== Trp repressor binding protein (RHTO_07025) in Rhodotorula toruloides [M7X0X5] ==

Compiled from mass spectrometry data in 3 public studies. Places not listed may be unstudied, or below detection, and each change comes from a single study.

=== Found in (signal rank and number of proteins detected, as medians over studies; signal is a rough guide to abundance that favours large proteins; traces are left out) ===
* cultured cells — #170 of 2800 (3 studies, 88 to 170)

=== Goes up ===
* 120 h stationary phase vs 48 h exponential phase, in Rhodotorula toruloides cells grown on xylose in batch bioreactors: 1.9× (n=3)
* 168 h late stationary phase vs 48 h exponential phase, in Rhodotorula toruloides cells grown on xylose in batch bioreactors: 2× (n=3)
* xylose vs glucose as carbon source, exponential phase, in Rhodotorula toruloides CCT 7815 cells grown in batch bioreactors in chemically defined mineral medium: 4.2× (n=2)